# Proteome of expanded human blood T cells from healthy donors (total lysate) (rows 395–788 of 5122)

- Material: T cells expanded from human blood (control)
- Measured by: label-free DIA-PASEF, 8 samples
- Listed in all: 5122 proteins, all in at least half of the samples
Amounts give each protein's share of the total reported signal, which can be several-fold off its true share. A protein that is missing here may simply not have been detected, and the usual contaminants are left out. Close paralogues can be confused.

395. LCP2 [Q13094]: 0.048%
396. RPL18A [Q02543]: 0.048%
397. DARS1 [P14868]: 0.048%
398. EIF3E [P60228]: 0.048%
399. ATP5F1C [P36542]: 0.048%
400. PRPF19 [Q9UMS4]: 0.047%
401. LMAN2 [Q12907]: 0.047%
402. VDAC1 [P21796]: 0.047%
403. TES [Q9UGI8]: 0.047%
404. PRDX5 [P30044]: 0.047%
405. LRRC59 [Q96AG4]: 0.047%
406. AHCY [P23526]: 0.047%
407. CD74 [P04233]: 0.047%
408. MT-CO2 [P00403]: 0.047%
409. ILF3 [Q12906]: 0.047%
410. EIF6 [P56537]: 0.047%
411. DBNL [Q9UJU6]: 0.047%
412. AKR1B1 [P15121]: 0.046%
413. CSK [P41240]: 0.046%
414. PCMT1 [P22061]: 0.046%
415. RPLP2 [P05387]: 0.046%
416. CSE1L [P55060]: 0.046%
417. IMPDH2 [P12268]: 0.046%
418. MAGOH/MAGOHB [P61326]: 0.046%
419. NAP1L4 [Q99733]: 0.046%
420. WARS1 [P23381]: 0.046%
421. MAPRE1 [Q15691]: 0.046%
422. MAPK1 [P28482]: 0.046%
423. GSR [P00390]: 0.046%
424. TMED10 [P49755]: 0.045%
425. SNRPGP15/SNRPG [A8MWD9]: 0.045%
426. HNRNPDL [O14979]: 0.045%
427. CAPN2 [P17655]: 0.045%
428. DDX3X [O00571]: 0.045%
429. SEPTIN7 [Q16181]: 0.045%
430. SLC25A6 [P12236]: 0.045%
431. HADHB [P55084]: 0.045%
432. GARS1 [P41250]: 0.045%
433. RAD23B [P54727]: 0.045%
434. PRDX6 [P30041]: 0.045%
435. H1-10 [Q92522]: 0.045%
436. HADHA [P40939]: 0.044%
437. DDX17 [Q92841]: 0.044%
438. DIAPH1 [O60610]: 0.044%
439. LAP3 [P28838]: 0.044%
440. EIF3K [Q9UBQ5]: 0.044%
441. PSMC5 [P62195]: 0.044%
442. RPS27L [Q71UM5]: 0.044%
443. CD3E [P07766]: 0.044%
444. RUVBL2 [Q9Y230]: 0.044%
445. ILF2 [Q12905]: 0.044%
446. FMNL1 [O95466]: 0.044%
447. GRB2 [P62993]: 0.044%
448. CBR1 [P16152]: 0.043%
449. CBFB [Q13951]: 0.043%
450. SNRPA [P09012]: 0.043%
451. IFI16 [Q16666]: 0.043%
452. HLA-DQB1 [P01920]: 0.043%
453. DHX15 [O43143]: 0.043%
454. DECR1 [Q16698]: 0.043%
455. PSMA3 [P25788]: 0.043%
456. RHOG [P84095]: 0.042%
457. GYG1 [P46976]: 0.042%
458. RBBP7 [Q16576]: 0.042%
459. SEPTIN6 [Q14141]: 0.042%
460. WAS [P42768]: 0.042%
461. SNRPA1 [P09661]: 0.042%
462. ATP5PB [P24539]: 0.042%
463. OLA1 [Q9NTK5]: 0.042%
464. SERBP1 [Q8NC51]: 0.042%
465. ANXA11 [P50995]: 0.042%
466. YARS1 [P54577]: 0.042%
467. ATIC [P31939]: 0.042%
468. YBX1 [P67809]: 0.042%
469. GALM [Q96C23]: 0.042%
470. ARHGEF1 [Q92888]: 0.041%
471. PPP2R1A [P30153]: 0.041%
472. SPCS2 [Q15005]: 0.041%
473. FASN [P49327]: 0.041%
474. GNB1 [P62873]: 0.041%
475. SNRPD2 [P62316]: 0.041%
476. FKBP3 [Q00688]: 0.041%
477. IL16 [Q14005]: 0.041%
478. RPL36 [Q9Y3U8]: 0.041%
479. EIF4A3 [P38919]: 0.04%
480. SEC61A1 [P61619]: 0.04%
481. ESD [P10768]: 0.04%
482. EIF3C [Q99613]: 0.04%
483. HYOU1 [Q9Y4L1]: 0.04%
484. UGP2 [Q16851]: 0.04%
485. KCNAB2 [Q13303]: 0.04%
486. SPCS3 [P61009]: 0.04%
487. TBCB [Q99426]: 0.04%
488. IKZF1 [Q13422]: 0.04%
489. ACO2 [Q99798]: 0.04%
490. ST13 [P50502]: 0.04%
491. RPS10 [P46783]: 0.04%
492. APEX1 [P27695]: 0.04%
493. COPB1 [P53618]: 0.04%
494. LYPLA1 [O75608]: 0.039%
495. BCAP31 [P51572]: 0.039%
496. PSMD2 [Q13200]: 0.039%
497. SEC61B [P60468]: 0.039%
498. PRKDC [P78527]: 0.039%
499. ACP1 [P24666]: 0.039%
500. NUP93 [Q8N1F7]: 0.039%
501. KHSRP [Q92945]: 0.039%
502. GLUD1 [P00367]: 0.039%
503. RUVBL1 [Q9Y265]: 0.039%
504. SNRNP70 [P08621]: 0.039%
505. COPG1 [Q9Y678]: 0.039%
506. FAH [P16930]: 0.039%
507. TARS1 [P26639]: 0.038%
508. EPRS1 [P07814]: 0.038%
509. RPS17 [P08708]: 0.038%
510. ICAM3 [P32942]: 0.038%
511. PRKACA [P17612]: 0.038%
512. ATP5PD [O75947]: 0.038%
513. RPS28 [P62857]: 0.038%
514. EIF4B [P23588]: 0.038%
515. PPP1CA [P62136]: 0.038%
516. CNBP [P62633]: 0.038%
517. ALB [P02768]: 0.038%
518. RTN4 [Q9NQC3]: 0.037%
519. ERP44 [Q9BS26]: 0.037%
520. LCK [P06239]: 0.037%
521. ARCN1 [P48444]: 0.037%
522. CYRIB [Q9NUQ9]: 0.037%
523. RBM8A [Q9Y5S9]: 0.037%
524. COX6C [P09669]: 0.037%
525. SH3BP1 [Q9Y3L3]: 0.037%
526. EIF1AX [P47813]: 0.036%
527. TIAL1 [Q01085]: 0.036%
528. STAT1 [P42224]: 0.036%
529. CD47 [Q08722]: 0.036%
530. APMAP [Q9HDC9]: 0.036%
531. BIN2 [Q9UBW5]: 0.036%
532. CAND1 [Q86VP6]: 0.036%
533. HPRT1 [P00492]: 0.036%
534. GART [P22102]: 0.036%
535. PLS1 [Q14651]: 0.036%
536. HNRNPA0 [Q13151]: 0.036%
537. ZYX [Q15942]: 0.036%
538. ACLY [P53396]: 0.036%
539. HNRNPUL2 [Q1KMD3]: 0.036%
540. PDCD10 [Q9BUL8]: 0.036%
541. HTATSF1 [O43719]: 0.036%
542. SARNP [P82979]: 0.036%
543. SLC25A20 [O43772]: 0.036%
544. SUMO1 [P63165]: 0.036%
545. SF3B3 [Q15393]: 0.035%
546. FEN1 [P39748]: 0.035%
547. SEC22B [O75396]: 0.035%
548. GFUS [Q13630]: 0.035%
549. TSPO [P30536]: 0.035%
550. ALDH9A1 [P49189]: 0.035%
551. PRKCSH [P14314]: 0.035%
552. ATP5F1E [P56381]: 0.035%
553. ATP5MG [O75964]: 0.035%
554. NASP [P49321]: 0.035%
555. CPNE3 [O75131]: 0.035%
556. RBMX [P38159]: 0.035%
557. SSB [P05455]: 0.035%
558. HSD17B10 [Q99714]: 0.035%
559. SUN2 [Q9UH99]: 0.035%
560. ALDOC [P09972]: 0.035%
561. RAB8A [P61006]: 0.035%
562. DYNC1H1 [Q14204]: 0.035%
563. HNRNPH3 [P31942]: 0.035%
564. ENO2 [P09104]: 0.034%
565. ATP2A2 [P16615]: 0.034%
566. PSMC2 [P35998]: 0.034%
567. AHSA1 [O95433]: 0.034%
568. WIPF1 [O43516]: 0.034%
569. GLS [O94925]: 0.034%
570. RNF213 [Q63HN8]: 0.034%
571. DAD1 [P61803]: 0.034%
572. AKR1A1 [P14550]: 0.034%
573. SH3BGRL [O75368]: 0.034%
574. CD5 [P06127]: 0.034%
575. PSMD8 [P48556]: 0.034%
576. ALYREF [Q86V81]: 0.034%
577. SF3B1 [O75533]: 0.034%
578. CORO7 [P57737]: 0.034%
579. OXCT1 [P55809]: 0.034%
580. UBE2V1 [Q13404]: 0.034%
581. HP1BP3 [Q5SSJ5]: 0.034%
582. ELAVL1 [Q15717]: 0.034%
583. CYFIP2 [Q96F07]: 0.034%
584. DSTN [P60981]: 0.033%
585. DHRS7 [Q9Y394]: 0.033%
586. EIF2S1 [P05198]: 0.033%
587. DDX1 [Q92499]: 0.033%
588. NQO1 [P15559]: 0.033%
589. ATP5ME [P56385]: 0.033%
590. RSU1 [Q15404]: 0.033%
591. ETFA [P13804]: 0.033%
592. MCM2 [P49736]: 0.033%
593. KARS1 [Q15046]: 0.033%
594. SRP14 [P37108]: 0.033%
595. NUDC [Q9Y266]: 0.033%
596. DNAJC8 [O75937]: 0.033%
597. PPP1CB [P62140]: 0.033%
598. BAX [Q07812]: 0.033%
599. SEPTIN1 [Q8WYJ6]: 0.033%
600. SUCLG1 [P53597]: 0.033%
601. DPP3 [Q9NY33]: 0.033%
602. ANXA4 [P09525]: 0.032%
603. KCMF1 [Q9P0J7]: 0.032%
604. EIF3A [Q14152]: 0.032%
605. CLTA [P09496]: 0.032%
606. CDV3 [Q9UKY7]: 0.032%
607. MATR3 [P43243]: 0.032%
608. SEC11A [P67812]: 0.032%
609. FH [P07954]: 0.032%
610. RBM39 [Q14498]: 0.032%
611. GSTK1 [Q9Y2Q3]: 0.032%
612. ERH [P84090]: 0.032%
613. BLM [P54132]: 0.032%
614. CYCS [P99999]: 0.032%
615. LMNB2 [Q03252]: 0.032%
616. HLA-DPA1 [P20036]: 0.032%
617. PSMD1 [Q99460]: 0.032%
618. PSMD13 [Q9UNM6]: 0.032%
619. EIF3H [O15372]: 0.032%
620. TAP1 [Q03518]: 0.032%
621. DDOST [P39656]: 0.032%
622. APOD [P05090]: 0.031%
623. EIF4G1 [Q04637]: 0.031%
624. PSMD7 [P51665]: 0.031%
625. GSPT1 [P15170]: 0.031%
626. TMED9 [Q9BVK6]: 0.031%
627. SNRPD1 [P62314]: 0.031%
628. AIP [O00170]: 0.031%
629. DOCK2 [Q92608]: 0.031%
630. NACA [E9PAV3]: 0.031%
631. SSR1 [P43307]: 0.031%
632. ZAP70 [P43403]: 0.031%
633. SCP2 [P22307]: 0.031%
634. CPT1A [P50416]: 0.031%
635. ZNF207 [O43670]: 0.031%
636. NARS1 [O43776]: 0.031%
637. LSM8 [O95777]: 0.031%
638. MACROH2A1 [O75367]: 0.031%
639. EIF3G [O75821]: 0.031%
640. FARSA [Q9Y285]: 0.031%
641. VPS35 [Q96QK1]: 0.031%
642. RBM3 [P98179]: 0.03%
643. HARS1 [P12081]: 0.03%
644. GIMAP6 [Q6P9H5]: 0.03%
645. MCM5 [P33992]: 0.03%
646. UQCRC1 [P31930]: 0.03%
647. TRIM28 [Q13263]: 0.03%
648. TMX4 [Q9H1E5]: 0.03%
649. PSMD14 [O00487]: 0.03%
650. ARHGAP1 [Q07960]: 0.03%
651. UBE2I [P63279]: 0.03%
652. PSMC1 [P62191]: 0.03%
653. PTBP3 [O95758]: 0.03%
654. PIP4K2A [P48426]: 0.03%
655. STOM [P27105]: 0.03%
656. LRRFIP1 [Q32MZ4]: 0.03%
657. RPL39/RPL39P5 [P62891]: 0.03%
658. PAK2 [Q13177]: 0.03%
659. BUB3 [O43684]: 0.03%
660. BOLA2 [Q9H3K6]: 0.03%
661. MTA2 [O94776]: 0.029%
662. AARS1 [P49588]: 0.029%
663. DEK [P35659]: 0.029%
664. SDHA [P31040]: 0.029%
665. PSMB10 [P40306]: 0.029%
666. PSMD11 [O00231]: 0.029%
667. COX5B [P10606]: 0.029%
668. AP2S1 [P53680]: 0.029%
669. RAB5A [P20339]: 0.029%
670. APOBEC3G [Q9HC16]: 0.029%
671. MCM3 [P25205]: 0.029%
672. ELMO1 [Q92556]: 0.029%
673. PTPN6 [P29350]: 0.029%
674. API5 [Q9BZZ5]: 0.029%
675. SYNGR2 [O43760]: 0.029%
676. ME2 [P23368]: 0.029%
677. SERPINB1 [P30740]: 0.029%
678. NUCKS1 [Q9H1E3]: 0.029%
679. SNRPB [P14678]: 0.029%
680. ACAT2 [Q9BWD1]: 0.029%
681. CACYBP [Q9HB71]: 0.029%
682. RARS1 [P54136]: 0.029%
683. EIF3L [Q9Y262]: 0.029%
684. RTN3 [O95197]: 0.029%
685. EIF3D [O15371]: 0.029%
686. RPL37A [P61513]: 0.028%
687. VPS29 [Q9UBQ0]: 0.028%
688. PSMC6 [P62333]: 0.028%
689. DNM2 [P50570]: 0.028%
690. NDUFA4 [O00483]: 0.028%
691. ARHGAP25 [P42331]: 0.028%
692. DDB1 [Q16531]: 0.028%
693. UBA2 [Q9UBT2]: 0.028%
694. HEXB [P07686]: 0.028%
695. SF3A1 [Q15459]: 0.028%
696. BZW1 [Q7L1Q6]: 0.028%
697. ERAP1 [Q9NZ08]: 0.028%
698. ADH5 [P11766]: 0.028%
699. PSMC4 [P43686]: 0.028%
700. UBE2M [P61081]: 0.028%
701. MYL1/MYL3 [P05976]: 0.028%
702. LRPPRC [P42704]: 0.028%
703. REEP5 [Q00765]: 0.028%
704. PSMD3 [O43242]: 0.028%
705. PHGDH [O43175]: 0.028%
706. NRAS [P01111]: 0.028%
707. LIMA1 [Q9UHB6]: 0.028%
708. GRAP2 [O75791]: 0.028%
709. COPA [P53621]: 0.028%
710. FDXR [P22570]: 0.028%
711. EIF3F [O00303]: 0.028%
712. ARHGEF6 [Q15052]: 0.028%
713. OXSR1 [O95747]: 0.028%
714. KIF2A [O00139]: 0.028%
715. ATP6V1A [P38606]: 0.028%
716. VDAC3 [Q9Y277]: 0.027%
717. CHMP4B [Q9H444]: 0.027%
718. PARP1 [P09874]: 0.027%
719. MAGT1 [Q9H0U3]: 0.027%
720. RASAL3 [Q86YV0]: 0.027%
721. TXNRD1 [Q16881]: 0.027%
722. TPT1 [P13693]: 0.027%
723. FXR1 [P51114]: 0.027%
724. PRF1 [P14222]: 0.027%
725. ADA [P00813]: 0.027%
726. TBCA [O75347]: 0.027%
727. EIF3B [P55884]: 0.027%
728. STT3A [P46977]: 0.027%
729. UQCRFS1 [P47985]: 0.027%
730. IDH3A [P50213]: 0.027%
731. STT3B [Q8TCJ2]: 0.027%
732. AK3 [Q9UIJ7]: 0.027%
733. PITPNB [P48739]: 0.027%
734. HSPA4 [P34932]: 0.027%
735. SLC25A24 [Q6NUK1]: 0.027%
736. EIF3I [Q13347]: 0.027%
737. ABCE1 [P61221]: 0.027%
738. APEH [P13798]: 0.027%
739. NCKAP1L [P55160]: 0.027%
740. PSMB3 [P49720]: 0.027%
741. FKBP4 [Q02790]: 0.027%
742. CD2 [P06729]: 0.026%
743. NUP210 [Q8TEM1]: 0.026%
744. SF3B2 [Q13435]: 0.026%
745. PSMD6 [Q15008]: 0.026%
746. ITGB1 [P05556]: 0.026%
747. PPP1R7 [Q15435]: 0.026%
748. RAB5C [P51148]: 0.026%
749. CD3D [P04234]: 0.026%
750. NAMPT [P43490]: 0.026%
751. MANBA [O00462]: 0.026%
752. PTPRCAP [Q14761]: 0.026%
753. MAP2K2 [P36507]: 0.026%
754. HMGN2 [P05204]: 0.026%
755. DLD [P09622]: 0.026%
756. COX5A [P20674]: 0.026%
757. PSMD12 [O00232]: 0.026%
758. FNBP1 [Q96RU3]: 0.026%
759. RNH1 [P13489]: 0.026%
760. HDAC1 [Q13547]: 0.026%
761. RALB [P11234]: 0.026%
762. LIMD2 [Q9BT23]: 0.026%
763. AP2M1 [Q96CW1]: 0.026%
764. DCTN2 [Q13561]: 0.026%
765. XPO1 [O14980]: 0.026%
766. TXNDC17 [Q9BRA2]: 0.026%
767. RANBP1 [P43487]: 0.026%
768. ADSS2 [P30520]: 0.026%
769. RRAS2 [P62070]: 0.025%
770. EIF2S2 [P20042]: 0.025%
771. HSPH1 [Q92598]: 0.025%
772. RPS6KA3 [P51812]: 0.025%
773. RAC1 [P63000]: 0.025%
774. BLVRA [P53004]: 0.025%
775. EML4 [Q9HC35]: 0.025%
776. ARL6IP1 [Q15041]: 0.025%
777. TXNDC5 [Q8NBS9]: 0.025%
778. MCM4 [P33991]: 0.025%
779. SLC3A2 [P08195]: 0.025%
780. TECR [Q9NZ01]: 0.025%
781. GATD3 [P0DPI2]: 0.025%
782. PSMD9 [O00233]: 0.025%
783. PDHB [P11177]: 0.025%
784. MBNL1 [Q9NR56]: 0.025%
785. ATP5MK [Q96IX5]: 0.025%
786. HADH [Q16836]: 0.025%
787. THRAP3 [Q9Y2W1]: 0.025%
788. CPNE1 [Q99829]: 0.025%